== Rattus norvegicus Ras-related protein Rab-15 (Rab15) ==

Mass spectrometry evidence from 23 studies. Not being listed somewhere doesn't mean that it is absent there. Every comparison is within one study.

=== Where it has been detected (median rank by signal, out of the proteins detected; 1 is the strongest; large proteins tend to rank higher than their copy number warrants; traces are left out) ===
primitive heart tube | #220 of 7100 (1 study)
heart primordium | #240 of 7200 (1 study)
lung | #350 of 2700 (1 study)
spermatocytes | #750 of 4300 (1 study)
Sertoli cells | #760 of 4400 (1 study)
spermatids | #920 of 4200 (1 study)
kidney | #1100 of 5000 (2 studies, 330 to 1900)
spinal cord | #1200 of 5500 (2 studies, 160 to 2300)
muscle | #660 of 1400 (1 study)
lateral septum | #1700 of 3800 (1 study)
hippocampus | #2700 of 5600 (5 studies, 1900 to 3400)
cerebellum molecular layer | #2600 of 5100 (1 study)
medial amygdala | #2800 of 4500 (1 study)
nucleus accumbens | #3400 of 5900 (2 studies, 2700 to 4200)
frontal cortex | #3500 of 5800 (2 studies, 3300 to 3600)
neurointermediate lobe of pituitary | #4800 of 7400 (2 studies, 4400 to 5300)

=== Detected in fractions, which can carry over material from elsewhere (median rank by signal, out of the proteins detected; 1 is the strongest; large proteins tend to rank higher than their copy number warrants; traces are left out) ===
brain, synaptic vesicles | #130 of 2300 (2 studies, 35 to 230)

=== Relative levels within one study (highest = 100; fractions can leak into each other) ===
lung 100, brain 2

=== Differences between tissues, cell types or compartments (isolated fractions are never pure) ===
synaptic vesicle fraction vs synaptosome fraction, in Rattus norvegicus brain: 7.7x higher (n=3)
liver vs brain, in Rattus norvegicus: 19x higher (n=8, technical repeats)
skeletal muscle vs liver, both fresh frozen, in Rattus norvegicus: 2.1x lower (n=4)